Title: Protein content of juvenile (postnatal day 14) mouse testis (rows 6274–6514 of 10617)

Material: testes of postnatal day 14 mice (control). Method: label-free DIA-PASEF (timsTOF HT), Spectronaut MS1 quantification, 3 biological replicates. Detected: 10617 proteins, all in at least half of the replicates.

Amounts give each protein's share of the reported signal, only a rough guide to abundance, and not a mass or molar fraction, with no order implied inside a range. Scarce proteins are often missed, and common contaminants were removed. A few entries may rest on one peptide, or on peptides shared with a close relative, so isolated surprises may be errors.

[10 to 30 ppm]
gene name	name
1500009L16Rik	RIKEN cDNA 1500009L16 gene
Abcc4	ATP-binding cassette sub-family C member 4
Acbd4	Acyl-Coenzyme A-binding domain-containing 4
Acsf3	Malonate--CoA ligase ACSF3, mitochondrial
Acta1	Actin, alpha skeletal muscle
Aebp1	Adipocyte enhancer-binding protein 1
Akap7	A-kinase anchor protein 7 isoform gamma
Alkbh6	Probable RNA/DNA demethylase ALKBH6
Alpl	Alkaline phosphatase, tissue-nonspecific isozyme
Amfr	E3 ubiquitin-protein ligase AMFR
Apod	Apolipoprotein D
Aptx	Aprataxin
Arhgap20	Rho GTPase-activating protein 20
Arhgef5	Rho guanine nucleotide exchange factor 5
Arid3b	AT-rich interactive domain-containing protein 3B
Arid5b	AT-rich interactive domain-containing protein 5B
Aspn	Asporin
Atg14	Beclin 1-associated autophagy-related key regulator
Azi2	5-azacytidine-induced protein 2
Bcl10	B-cell lymphoma/leukemia 10
Bin3	Bridging integrator 3
C4bpa	C4b-binding protein
C9orf72	Guanine nucleotide exchange factor C9orf72 homolog
Cab39l	Calcium-binding protein 39-like
Cbr3	Carbonyl reductase [NADPH] 3
Cbx4	E3 SUMO-protein ligase CBX4
Ccdc43	Coiled-coil domain-containing protein 43
Ccdc90b	Coiled-coil domain-containing protein 90B, mitochondrial
Ccnt1	Cyclin-T1
Cdc42ep1	Cdc42 effector protein 1
Cdca8	Borealin
Cdk16	Cyclin-dependent kinase 16
Cdk4	Cyclin-dependent kinase 4
Cdkn1c	Cyclin-dependent kinase inhibitor 1C
Cenpa	Histone H3-like centromeric protein A
Cenpc	Centromere protein C
Cep162	Centrosomal protein of 162 kDa
Cep76	Centrosomal protein of 76 kDa
Chaf1b	Chromatin assembly factor 1 subunit B
Chtf18	Chromosome transmission fidelity protein 18 homolog
Clic6	Chloride intracellular channel protein 6
Clp1	Polyribonucleotide 5'-hydroxyl-kinase Clp1
Cnot8	CCR4-NOT transcription complex subunit 8
Colec12	Collectin-12
Commd4	COMM domain-containing protein 4
Cpne8	Copine-8
Ctif	CBP80/20-dependent translation initiation factor
Ctsh	Pro-cathepsin H
Cuedc1	CUE domain-containing protein 1
D8Ertd738e	Leydig cell tumor 10 kDa protein homolog
Dapk2	Death-associated protein kinase 2
Dcp1b	mRNA-decapping enzyme 1B
Dgkz	Diacylglycerol kinase zeta
Dnajb2	DnaJ homolog subfamily B member 2
Dpep1	Dipeptidase 1
Dpf1	Zinc finger protein neuro-d4
Dus2	tRNA-dihydrouridine(20) synthase [NAD(P)+]-like
Dync2i1	Cytoplasmic dynein 2 intermediate chain 1
Ect2	Protein ECT2
Eif4e2	Eukaryotic translation initiation factor 4E type 2
Elof1	Transcription elongation factor 1 homolog
Elovl5	Very long chain fatty acid elongase 5
Elp5	Elongator complex protein 5
Emc10	ER membrane protein complex subunit 10
Enpp4	Bis(5'-adenosyl)-triphosphatase enpp4
Erf	ETS domain-containing transcription factor ERF
Exoc6b	Exocyst complex component 6B
Fam177a1	Protein FAM177A1
Fam210a	Protein FAM210A
Fam234a	Protein FAM234A
Fars2	Phenylalanine--tRNA ligase, mitochondrial
Flvcr2	Choline/ethanolamine transporter FLVCR2
Fv1	Friend virus susceptibility protein 1
Gabpb2	GA-binding protein subunit beta-2
Galt	Galactose-1-phosphate uridylyltransferase
Gas2	Growth arrest-specific protein 2
Gas8	Dynein regulatory complex subunit 4
Gata6	Transcription factor GATA-6
Gatad1	GATA zinc finger domain-containing protein 1
Glt8d1	Glycosyltransferase 8 domain-containing protein 1
Gm14692	Predicted gene 1140
Gmpr	GMP reductase 1
Gon7	EKC/KEOPS complex subunit GON7
Gskip	GSK3B-interacting protein
Gtf2h3	General transcription factor IIH subunit 3
Gtf3c5	General transcription factor 3C polypeptide 5
Gtpbp3	5-taurinomethyluridine-[tRNA] synthase subunit GTPB3, mitochondrial
Gtse1	G2 and S phase-expressed protein 1
Hbb-bh1	Hemoglobin subunit beta-H1
Hdac4	Histone deacetylase 4
Igkv3-5	Ig kappa chain V-III region PC 3741/TEPC 111
Il6st	Interleukin-6 receptor subunit beta
Ildr2	Immunoglobulin-like domain-containing receptor 2
Irak4	Interleukin-1 receptor-associated kinase 4
Itprid2	Protein ITPRID2
Kansl3	KAT8 regulatory NSL complex subunit 3
Kcnh7	Voltage-gated inwardly rectifying potassium channel KCNH7
Kdm5b	Lysine-specific demethylase 5B
Kif7	Kinesin-like protein KIF7
Kmt2b	Histone-lysine N-methyltransferase 2B
Krt8	Keratin, type II cytoskeletal 8
Lpl	Lipoprotein lipase
Lrrc75a	Leucine-rich repeat-containing protein 75A
Ly6e	Lymphocyte antigen 6E
Lyrm1	LYR motif-containing protein 1
Lztr1	Leucine-zipper-like transcriptional regulator 1
Lzts2	Leucine zipper putative tumor suppressor 2
Maz	Myc-associated zinc finger protein
Mbtd1	MBT domain-containing protein 1
Mcc	Mutated in colorectal cancers
Mcur1	Mitochondrial calcium uniporter regulator 1
Med23	Mediator of RNA polymerase II transcription subunit 23
Med26	Mediator of RNA polymerase II transcription subunit 26
Med27	Mediator of RNA polymerase II transcription subunit 27
Melk	Maternal embryonic leucine zipper kinase
Mettl7a1	Methyltransferase-like 7A1
Mettl9	Protein-L-histidine N-pros-methyltransferase
Mgrn1	E3 ubiquitin-protein ligase MGRN1
Mif4gd	MIF4G domain-containing protein
Mkrn1	E3 ubiquitin-protein ligase makorin-1
Mlkl	Mixed lineage kinase domain-like protein
Mllt3	Protein AF-9
Mmrn2	Multimerin-2
Mns1	Meiosis-specific nuclear structural protein 1
Mpzl1	Myelin protein zero-like protein 1
Mrpl15	Large ribosomal subunit protein uL15m
Mrpl50	Large ribosomal subunit protein mL50
Mrps12	Small ribosomal subunit protein uS12m
Mrps18a	Large ribosomal subunit protein mL66
Mtx3	Metaxin
Naglu	Alpha-N-acetylglucosaminidase
Ncoa3	Nuclear receptor coactivator
Nfkbia	NF-kappa-B inhibitor alpha
Ngdn	Neuroguidin
Nprl3	GATOR1 complex protein NPRL3
Nrm	Nurim
Nudt17	m7GpppN-mRNA hydrolase NUDT17
Nup205	Nucleoporin 205
Ogfod1	Prolyl 3-hydroxylase OGFOD1
Pcdh12	Protocadherin-12
Pcyox1l	Prenylcysteine oxidase 1-like
Pde4d	3',5'-cyclic-AMP phosphodiesterase 4D
Pde8b	Phosphodiesterase
Phf1	PHD finger protein 1
Phf8	Histone lysine demethylase PHF8
Phka1	Phosphorylase b kinase regulatory subunit alpha, skeletal muscle isoform
Plac1	Placenta-specific protein 1
Plekhg5	Pleckstrin homology domain-containing family G member 5
Plgrkt	Plasminogen receptor (KT)
Plk1	Serine/threonine-protein kinase PLK1
Plxdc2	Plexin domain-containing protein 2
Pogz	Pogo transposable element with ZNF domain
Polr1f	DNA-directed RNA polymerase I subunit RPA43
Polr2j	DNA-directed RNA polymerase II subunit RPB11
Pop5	Ribonuclease P/MRP protein subunit POP5
Proc	Vitamin K-dependent protein C
Prodh	Proline dehydrogenase 1, mitochondrial
Prpf38b	Pre-mRNA-splicing factor 38B
Prxl2b	Prostamide/prostaglandin F synthase
Ptprg	Receptor-type tyrosine-protein phosphatase gamma
Q80WR5	UPF0688 protein C1orf174 homolog
Q9D2X8	Uncharacterized protein C8orf76 homolog
Q9D937	Uncharacterized protein C11orf98 homolog
Q9D9C7	Uncharacterized protein C3orf62 homolog
R3hdm2	R3H domain-containing protein 2
Rab3c	Ras-related protein Rab-3C
Rab3d	Ras-related protein Rab-3D
Rab4a	Ras-related protein Rab-4A
Rab5if	GEL complex subunit OPTI
Rabggtb	Geranylgeranyl transferase type-2 subunit beta
Rara	Retinoic acid receptor alpha
Rbm4b	RNA-binding protein 4B
Rbmy/Rbmyf9	RNA-binding motif protein, Y chromosome
Retreg3	Reticulophagy regulator 3
Rexo1	RNA exonuclease 1 homolog
Rgp1	RAB6A-GEF complex partner protein 2
Ring1	E3 ubiquitin-protein ligase RING1
Rnf146	E3 ubiquitin-protein ligase RNF146
Rnf220	E3 ubiquitin-protein ligase Rnf220
Rnls	Renalase
Rraga	Ras-related GTP-binding protein A
Rrm2b	Ribonucleoside-diphosphate reductase subunit M2 B
Rusf1	RUS family member 1
Sdk2	Protein sidekick-2
Selenot	Thioredoxin reductase-like selenoprotein T
Serpinb6b	NK13
Sgtb	Small glutamine-rich tetratricopeptide repeat-containing protein beta
Slc16a3	Monocarboxylate transporter 4
Slc22a12	Solute carrier family 22 member 12
Smg1	Serine/threonine-protein kinase SMG1
Smim24	Small integral membrane protein 24
Smyd4	Protein-lysine N-methyltransferase SMYD4
Sp3	Transcription factor Sp3
Stox1	Storkhead-box protein 1
Stx8	Syntaxin-8
Sulf1	Extracellular sulfatase Sulf-1
Suv39h1	Histone-lysine N-methyltransferase SUV39H1
Taco1	Translational activator of cytochrome c oxidase 1
Tada2b	Transcriptional adapter
Tada3	Transcriptional adapter 3
Taf6l	TAF6-like RNA polymerase II p300/CBP-associated factor-associated factor 65 kDa subunit 6L
Taok1	Serine/threonine-protein kinase TAO1
Tcf3	Transcription factor E2-alpha
Tcn2	Transcobalamin-2
Tead3	Transcriptional enhancer factor TEF-5
Tex19.1	Testis-expressed protein 19.1
Tex2	Testis-expressed protein 2
Tfe3	Transcription factor E3
Thtpa	Thiamine-triphosphatase
Timm21	Mitochondrial import inner membrane translocase subunit Tim21
Tmed8	Protein TMED8
Tmem106b	Transmembrane protein 106B
Tmem119	Transmembrane protein 119
Tmem230	Transmembrane protein 230
Tpgs1	Tubulin polyglutamylase complex subunit 1
Tppp	Tubulin polymerization-promoting protein
Trank1	TPR and ankyrin repeat-containing protein 1
Trf	Transferrin
Trip10	Cdc42-interacting protein 4
Trmo	tRNA (adenine(37)-N6)-methyltransferase
Trmu	Mitochondrial tRNA-specific 2-thiouridylase 1
Ttc3	RING-type E3 ubiquitin transferase
Ube2q1	Ubiquitin-conjugating enzyme E2 Q1
Uqcrq	Cytochrome b-c1 complex subunit 8
Usp3	Ubiquitin carboxyl-terminal hydrolase 3
Usp33	Ubiquitin carboxyl-terminal hydrolase 33
Usp53	Ubiquitin carboxyl-terminal hydrolase 53
Vamp1	Vesicle-associated membrane protein 1
Vasn	Vasorin
Vhl	von Hippel-Lindau disease tumor suppressor
Vmn2r107	Vomeronasal 2, receptor 107
Vps51	Vacuolar protein sorting-associated protein 51 homolog
Vrk3	Serine/threonine-protein kinase VRK3
Washc1	WASH complex subunit 1
Washc5	WASH complex subunit 5
Wdr59	GATOR2 complex protein WDR59
Zbtb10	Zinc finger and BTB domain-containing 10
Zfpm1	Zinc finger protein ZFPM1
Zfyve19	Abscission/NoCut checkpoint regulator
Zgrf1	5'-3' DNA helicase ZGRF1
Znf687	Zinc finger protein 687